== CPNE3 Uncharacterized protein, Gallus gallus ==

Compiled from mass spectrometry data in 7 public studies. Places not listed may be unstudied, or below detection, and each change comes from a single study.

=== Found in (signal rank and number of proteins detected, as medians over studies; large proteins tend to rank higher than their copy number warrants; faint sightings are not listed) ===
* bursa of Fabricius (Gallus gallus with Reticuloendotheliosis virus): rank 910 of 5600 (1 study)
* liver: rank 1700 of 5300 (1 study)
* DT40 cells: rank 2300 of 4100 (1 study)
* brain: rank 2800 of 6300 (1 study)
* chondrogenic micromass culture: rank 3100 of 5900 (1 study)
* midbrain: rank 3600 of 5800 (1 study)

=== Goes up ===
* chondrogenic micromass cultures from chicken embryonic limb bud chondroprogenitor cells; day 15 vs day 1 of chondrogenic culture: 5.2x (n=3)
* chondrogenic micromass cultures from chicken embryonic limb bud chondroprogenitor cells; day 6 vs day 1 of chondrogenic culture: 2.4x (n=3)

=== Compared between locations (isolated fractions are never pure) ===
* Gallus gallus embryo cells; migrasomes (collagen) vs cell body: 2x higher (n=3)